UV-dependent protein capture by a photo-crosslinking tryptamine probe in human epithelial cancer cells

Tryptamine is an aromatic monoamine that some gut bacteria make from tryptophan using an amino acid decarboxylase. Human epithelial cancer cells were given a tryptamine analogue carrying a photo-activatable crosslinker and an alkyne handle, with or without UV irradiation. Probe-linked proteins were then clicked to biotin and enriched on neutravidin beads, so the comparison picks out proteins captured only after photo-crosslinking.

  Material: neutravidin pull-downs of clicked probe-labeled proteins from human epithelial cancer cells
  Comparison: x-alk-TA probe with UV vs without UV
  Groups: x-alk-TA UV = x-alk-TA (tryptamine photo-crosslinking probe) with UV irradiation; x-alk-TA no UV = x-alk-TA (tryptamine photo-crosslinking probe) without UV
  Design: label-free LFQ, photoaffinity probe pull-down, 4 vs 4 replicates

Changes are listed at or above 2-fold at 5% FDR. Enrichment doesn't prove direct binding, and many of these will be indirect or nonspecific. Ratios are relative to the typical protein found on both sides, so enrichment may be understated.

Of 1210 proteins tested, 276 were enriched.

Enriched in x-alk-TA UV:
gene,description,factor
LAMP1,Lysosome-associated membrane glycoprotein 1,320×
PSAP,Prosaposin,67×
RAB11B/RAB11A,Ras-related protein Rab-11B,36×
TMED9,Transmembrane emp24 domain-containing protein 9,19×
ZMPSTE24,CAAX prenyl protease 1 homolog,19×
NCSTN,Nicastrin,18×
RAB34,Ras-related protein Rab-34,17×
ANO10,Anoctamin-10,16×
CTSC,Dipeptidyl peptidase 1,16×
GLA,Alpha-galactosidase A,15×
NUCB1,Nucleobindin-1,14×
TMED2,Transmembrane emp24 domain-containing protein 2,14×
GLB1,Beta-galactosidase,14×
SEL1L,Protein sel-1 homolog 1,13×
CTSZ,Cathepsin Z,13×
GNS,N-acetylglucosamine-6-sulfatase,12×
PLBD2,Putative phospholipase B-like 2,12×
APP,Amyloid-beta precursor protein,11×
ACP2,Lysosomal acid phosphatase,11×
SRPRB,Signal recognition particle receptor subunit beta,11×
TBL2,Transducin beta-like protein 2,9.9×
SYNGR2,Synaptogyrin-2,9.7×
CTSD,Cathepsin D,9.4×
PCYOX1,Prenylcysteine oxidase 1,9.2×
GAA,Lysosomal alpha-glucosidase,8.9×
ECH1,"Delta(3,5)-Delta(2,4)-dienoyl-CoA isomerase, mitochondrial",8.6×
ITGA3,Integrin alpha-3,8.4×
VDAC1,Non-selective voltage-gated ion channel VDAC1,8.4×
PLD3,5'-3' exonuclease PLD3,8.3×
KRT18,"Keratin, type I cytoskeletal 18",7.9×
SLC25A10,Mitochondrial dicarboxylate carrier,7.9×
ITGB1,Integrin beta-1,7.8×
FUS,RNA-binding protein FUS,7.6×
GOLT1B,Vesicle transport protein GOT1B,7.5×
EMD,Emerin,7.4×
SCO1,"Protein SCO1 homolog, mitochondrial",7.4×
CLPTM1,Putative lipid scramblase CLPTM1,7.1×
LNPEP,Leucyl-cystinyl aminopeptidase,7×
SCCPDH,Saccharopine dehydrogenase-like oxidoreductase,7×
VDAC3,Non-selective voltage-gated ion channel VDAC3,6.7×
CD44,CD44 antigen,6.4×
NUCB2,Nucleobindin-2,6.4×
PHB2,Prohibitin-2,6.4×
ADPGK,ADP-dependent glucokinase,6.3×
LPCAT3,Lysophospholipid acyltransferase 5,6.3×
HSD17B12,Very-long-chain 3-oxoacyl-CoA reductase,6.1×
ITPRIP,"Inositol 1,4,5-trisphosphate receptor-interacting protein",6.1×
GLG1,Golgi apparatus protein 1,6.1×
GALNT2,Polypeptide N-acetylgalactosaminyltransferase 2,6.1×
STRA6,Receptor for retinol uptake STRA6,6.1×
SPCS2,Signal peptidase complex subunit 2,6×
CLPTM1L,Lipid scramblase CLPTM1L,5.9×
MAN2A1,Alpha-mannosidase 2,5.8×
TM9SF2,Transmembrane 9 superfamily member 2,5.7×
VKORC1L1,Vitamin K epoxide reductase complex subunit 1-like protein 1,5.7×
TOR4A,Torsin-4A,5.5×
LGALS3BP,Galectin-3-binding protein,5.4×
OCIAD1,OCIA domain-containing protein 1,5.4×
TEX264,Testis-expressed protein 264,5.4×
HSDL1,Inactive hydroxysteroid dehydrogenase-like protein 1,5.4×
ASAH1,Acid ceramidase,5.4×
BPNT2,"Golgi-resident adenosine 3',5'-bisphosphate 3'-phosphatase",5.3×
GGH,Gamma-glutamyl hydrolase,5.3×
HM13,Signal peptide peptidase,5.3×
MTCH2,Mitochondrial carrier homolog 2,5.3×
SGPL1,Sphingosine-1-phosphate lyase 1,5.2×
QSOX2,Sulfhydryl oxidase 2,5.2×
CPT1A,"Carnitine O-palmitoyltransferase 1, liver isoform",5.2×
ALDH3A2,Aldehyde dehydrogenase family 3 member A2,5.1×
ITGB5,Integrin beta-5,5.1×
LMAN2,Vesicular integral-membrane protein VIP36,5×
MFF,Mitochondrial fission factor,5×
DAD1,Dolichyl-diphosphooligosaccharide--protein glycosyltransferase subunit DAD1,4.8×
TMEM33,Transmembrane protein 33,4.7×
CTSA,Lysosomal protective protein,4.5×
MPDU1,Mannose-P-dolichol utilization defect 1 protein,4.5×
VDAC2,Non-selective voltage-gated ion channel VDAC2,4.4×
DHRS7,Dehydrogenase/reductase SDR family member 7,4.4×
GRAMD1A,Protein Aster-A,4.3×
TMEM214,Transmembrane protein 214,4.3×
GBA1,Lysosomal acid glucosylceramidase,4.3×
PON2,Serum paraoxonase/arylesterase 2,4.2×
KDELR1,ER lumen protein-retaining receptor 1,4.2×
COMT,Catechol O-methyltransferase,4.2×
CKAP4,Cytoskeleton-associated protein 4,4.2×
STT3A,Dolichyl-diphosphooligosaccharide--protein glycosyltransferase subunit STT3A,4.1×
EPHX1,Epoxide hydrolase 1,4.1×
SEC61A1/SEC61A2,Protein transport protein Sec61 subunit alpha isoform 1,4.1×
SPTLC1,Serine palmitoyltransferase 1,4×
TRAM1,Translocating chain-associated membrane protein 1,3.9×
SLC12A2,Solute carrier family 12 member 2,3.9×
CYB5R3,NADH-cytochrome b5 reductase 3,3.9×
ATP13A1,Endoplasmic reticulum transmembrane helix translocase,3.9×
RAB10,Ras-related protein Rab-10,3.8×
RTN3,Reticulon-3,3.8×
ARL8B/ARL8A,ADP-ribosylation factor-like protein 8B,3.7×
HEXB,Beta-hexosaminidase subunit beta,3.7×
HACD3,Very-long-chain (3R)-3-hydroxyacyl-CoA dehydratase 3,3.7×
POR,NADPH--cytochrome P450 reductase,3.6×
ILVBL,2-hydroxyacyl-CoA lyase 2,3.6×
MT-CO2,Cytochrome c oxidase subunit 2,3.5×
ABHD12,Lysophosphatidylserine lipase ABHD12,3.5×
SLC25A6,ADP/ATP translocase 3,3.5×
SCARB2,Lysosome membrane protein 2,3.5×
TM9SF4,Transmembrane 9 superfamily member 4,3.5×
ATP2C1,Calcium-transporting ATPase type 2C member 1,3.5×
GNPAT,Dihydroxyacetone phosphate acyltransferase,3.4×
ASPH,Aspartyl/asparaginyl beta-hydroxylase,3.4×
SLC25A20,Mitochondrial carnitine/acylcarnitine carrier protein,3.4×
HEXA,Beta-hexosaminidase subunit alpha,3.4×
TECR,Very-long-chain enoyl-CoA reductase,3.3×
TM9SF3,Transmembrane 9 superfamily member 3,3.3×
CD151,CD151 antigen,3.3×
LPCAT1,Lysophosphatidylcholine acyltransferase 1,3.3×
CYB5B,Cytochrome b5 type B,3.3×
MT-ND5,NADH-ubiquinone oxidoreductase chain 5,3.2×
PGRMC2,Membrane-associated progesterone receptor component 2,3.2×
LBR,Delta(14)-sterol reductase LBR,3.2×
CTSB,Cathepsin B,3.1×
DNAJC1,DnaJ homolog subfamily C member 1,3.1×
TIMM17A,Mitochondrial import inner membrane translocase subunit Tim17-A,3.1×
RPN2,Dolichyl-diphosphooligosaccharide--protein glycosyltransferase subunit 2,3.1×
SURF4,Surfeit locus protein 4,3×
RTN4,Reticulon-4,3×
CNTN1,Contactin-1,3×
TMEM126A,Transmembrane protein 126A,3×
ATP2A2,Sarcoplasmic/endoplasmic reticulum calcium ATPase 2,3×
LETM1,Mitochondrial proton/calcium exchanger protein,3×
RPN1,Dolichyl-diphosphooligosaccharide--protein glycosyltransferase subunit 1,3×
RDH11,Retinol dehydrogenase 11,3×
ERMP1,Endoplasmic reticulum metallopeptidase 1,2.9×
CERS2,Ceramide synthase 2,2.9×
SDCBP,Syntenin-1,2.9×
RETSAT,"All-trans-retinol 13,14-reductase",2.9×
RHOC,Rho-related GTP-binding protein RhoC,2.9×
ATL3,Atlastin-3,2.9×
PRCP,Lysosomal Pro-X carboxypeptidase,2.9×
AGK,"Acylglycerol kinase, mitochondrial",2.8×
PGRMC1,Membrane-associated progesterone receptor component 1,2.8×
ARMC10,Armadillo repeat-containing protein 10,2.8×
NCEH1,Neutral cholesterol ester hydrolase 1,2.7×
SFXN3,Sideroflexin-3,2.7×
PTPN1,Tyrosine-protein phosphatase non-receptor type 1,2.7×
SLC4A7,Sodium bicarbonate cotransporter 3,2.7×
RAB14,Ras-related protein Rab-14,2.7×
ABCD3,ATP-binding cassette sub-family D member 3,2.7×
TMEM43,Transmembrane protein 43,2.6×
ATP1A1,Sodium/potassium-transporting ATPase subunit alpha-1,2.6×
SLC25A5,ADP/ATP translocase 2,2.6×
PMPCA,Mitochondrial-processing peptidase subunit alpha,2.6×
PIGT,GPI-anchor transamidase component PIGT,2.6×
P4HB,Protein disulfide-isomerase,2.6×
VAT1,Synaptic vesicle membrane protein VAT-1 homolog,2.6×
STOM,Stomatin,2.6×
SLC25A1,"Tricarboxylate transport protein, mitochondrial",2.6×
FAF2,FAS-associated factor 2,2.6×
PIGK,GPI-anchor transamidase,2.6×
HTATIP2,Protein HTATIP2,2.5×
LRRC59,Leucine-rich repeat-containing protein 59,2.5×
PTRH2,"Peptidyl-tRNA hydrolase 2, mitochondrial",2.5×
ADAM10,Disintegrin and metalloproteinase domain-containing protein 10,2.5×
NDUFB10,NADH dehydrogenase [ubiquinone] 1 beta subcomplex subunit 10,2.5×
MBOAT7,Membrane-bound acylglycerophosphatidylinositol O-acyltransferase MBOAT7,2.5×
NOMO1/NOMO3/NOMO2,BOS complex subunit NOMO1,2.4×
NDUFS2,"NADH dehydrogenase [ubiquinone] iron-sulfur protein 2, mitochondrial",2.4×
AUP1,Lipid droplet-regulating VLDL assembly factor AUP1,2.4×
DHRS3,Short-chain dehydrogenase/reductase 3,2.4×
RTN4IP1,"NAD(P)H oxidoreductase RTN4IP1, mitochondrial",2.4×
TMED10,Transmembrane emp24 domain-containing protein 10,2.4×
RPS27A/UBC,Ubiquitin-ribosomal protein eS31 fusion protein,2.4×
ATP5F1B,"ATP synthase F(1) complex subunit beta, mitochondrial",2.4×
RAB5C,Ras-related protein Rab-5C,2.4×
H3C15,Histone H3.2,2.4×
STT3B,Dolichyl-diphosphooligosaccharide--protein glycosyltransferase subunit STT3B,2.4×
MCU,"Calcium uniporter protein, mitochondrial",2.4×
ERGIC1,Endoplasmic reticulum-Golgi intermediate compartment protein 1,2.3×
HK1,Hexokinase-1,2.3×
ERLIN1,Erlin-1,2.3×
SLC30A1,Proton-coupled zinc antiporter SLC30A1,2.3×
HADHA,"Trifunctional enzyme subunit alpha, mitochondrial",2.3×
SLC25A11,Mitochondrial 2-oxoglutarate/malate carrier protein,2.3×
NSDHL,"Sterol-4-alpha-carboxylate 3-dehydrogenase, decarboxylating",2.3×
TPP1,Tripeptidyl-peptidase 1,2.3×
NNT,"NAD(P) transhydrogenase, mitochondrial",2.3×
EMC1,ER membrane protein complex subunit 1,2.3×
PNPLA6,Patatin-like phospholipase domain-containing protein 6,2.2×
SLC27A2,Long-chain fatty acid transport protein 2,2.2×
SIGMAR1,Sigma non-opioid intracellular receptor 1,2.2×
CANX,Calnexin,2.2×
ECE1,Endothelin-converting enzyme 1,2.2×
AIFM1,"Apoptosis-inducing factor 1, mitochondrial",2.2×
ATAD1,Outer mitochondrial transmembrane helix translocase,2.2×
TFRC,Transferrin receptor protein 1,2.2×
SFXN1,Sideroflexin-1,2.2×
CPD,Carboxypeptidase D,2.1×
AFG3L2,Mitochondrial inner membrane m-AAA protease component AFG3L2,2.1×
RAB7A,Ras-related protein Rab-7a,2.1×
ESYT2,Extended synaptotagmin-2,2.1×
FECH,"Ferrochelatase, mitochondrial",2.1×
SAMM50,Sorting and assembly machinery component 50 homolog,2.1×
SQOR,"Sulfide:quinone oxidoreductase, mitochondrial",2.1×
PREB,Guanine nucleotide-exchange factor SEC12,2.1×
RAB1B/RAB1C,Ras-related protein Rab-1B,2.1×
IDH3G,"Isocitrate dehydrogenase [NAD] subunit gamma, mitochondrial",2×
C3orf33,Protein C3orf33,2×
ACOX1,Peroxisomal acyl-coenzyme A oxidase 1,2×
ALG1,Chitobiosyldiphosphodolichol beta-mannosyltransferase,2×
KTN1,Kinectin,2×
SNTB2,Beta-2-syntrophin,2×
ERP44,Endoplasmic reticulum resident protein 44,2×

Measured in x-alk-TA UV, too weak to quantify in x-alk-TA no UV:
gene,protein,replicates_detected
LAMP2,Lysosome-associated membrane glycoprotein 2,4/4
SSR1,Translocon-associated protein subunit alpha,4/4
CALU,Calumenin,4/4
PPT1,Palmitoyl-protein thioesterase 1,4/4
MAN2B1,Lysosomal alpha-mannosidase,4/4
CTSH,Pro-cathepsin H,4/4
BCL2L13,Bcl-2-like protein 13,4/4
GALC,Galactocerebrosidase,4/4
RCN2,Reticulocalbin-2,4/4
RNF121,E3 ubiquitin ligase RNF121,4/4
NENF,Neudesin,4/4
TMEM245,Transmembrane protein 245,4/4
YIF1B,Protein YIF1B,4/4
ATAD3A/ATAD3C,ATPase family AAA domain-containing protein 3A,4/4
TMEM205,Transmembrane protein 205,4/4
YIF1A,Protein YIF1A,4/4
CYP51A1,Lanosterol 14-alpha demethylase,4/4
MAN1B1,"Endoplasmic reticulum mannosyl-oligosaccharide 1,2-alpha-mannosidase",4/4
MRC2,C-type mannose receptor 2,4/4
GPR107,Protein GPR107,4/4
SLC25A32,Solute carrier family 25 member 32,4/4
ERAP1,Endoplasmic reticulum aminopeptidase 1,4/4
KDSR,3-ketodihydrosphingosine reductase,4/4
LPGAT1,Acyl-CoA:lysophosphatidylglycerol acyltransferase 1,4/4
EMC7,Endoplasmic reticulum membrane protein complex subunit 7,4/4
RAB6A/RAB6B,Ras-related protein Rab-6A,4/4
TOR1B,Torsin-1B,4/4
PIGS,GPI-anchor transamidase component PIGS,4/4
TMED4,Transmembrane emp24 domain-containing protein 4,4/4
FUCA1,Tissue alpha-L-fucosidase,4/4
BSG,Basigin,4/4
GALNT4,Polypeptide N-acetylgalactosaminyltransferase 4,4/4
OCIAD2,OCIA domain-containing protein 2,4/4
HS2ST1,Heparan sulfate 2-O-sulfotransferase 1,4/4
ITM2B,Integral membrane protein 2B,4/4
TSPAN4,Tetraspanin-4,4/4
ALG12,"Dol-P-Man:Man(7)GlcNAc(2)-PP-Dol alpha-1,6-mannosyltransferase",4/4
SGSH,N-sulphoglucosamine sulphohydrolase,4/4
LGMN,Legumain,4/4
PRXL2A,Peroxiredoxin-like 2A,4/4
DCBLD2,"Discoidin, CUB and LCCL domain-containing protein 2",4/4
STX5,Syntaxin-5,4/4
LYPLA1,Acyl-protein thioesterase 1,4/4
CADM1,Cell adhesion molecule 1,4/4
GOLPH3,Golgi phosphoprotein 3,4/4
ITGAV,Integrin alpha-V,4/4
PLSCR1,Phospholipid scramblase 1,4/4
ERGIC3,Endoplasmic reticulum-Golgi intermediate compartment protein 3,4/4
CYP20A1,Cytochrome P450 20A1,4/4
ANO6,Anoctamin-6,4/4
NAGLU,Alpha-N-acetylglucosaminidase,4/4
SAR1A,Small COPII coat GTPase SAR1A,4/4
LDAH,Lipid droplet-associated hydrolase,4/4
POMK,Protein O-mannose kinase,4/4
SIAE,Sialate O-acetylesterase,4/4
TOR1A,Torsin-1A,4/4
SURF1,Surfeit locus protein 1,4/4
GPAA1,GPI-anchor transamidase component GPAA1,4/4
PTPRF,Receptor-type tyrosine-protein phosphatase F,4/4
SPPL2A,Signal peptide peptidase-like 2A,4/4
SLC2A1,"Solute carrier family 2, facilitated glucose transporter member 1",4/4
RBMX/RBMXL2,"RNA-binding motif protein, X chromosome",4/4
FDFT1,Squalene synthase,4/4
MARCHF5,E3 ubiquitin-protein ligase MARCHF5,4/4
AGPAT5,1-acyl-sn-glycerol-3-phosphate acyltransferase epsilon,4/4
CHDH,"Choline dehydrogenase, mitochondrial",4/4

Lysosomal proteins dominate the UV-dependent captures, including LAMP1, LAMP2, prosaposin, several cathepsins and glycosidases such as GLA, GLB1 and GAA. A likely reason is that tryptamine, a weak base, builds up inside acidic lysosomes and crosslinks to proteins there. Much of the ER and mitochondrial membrane labelling is also seen with a photo-crosslinking indole-3-acetic acid probe, so some captures may reflect generic membrane proximity rather than tryptamine-specific binding.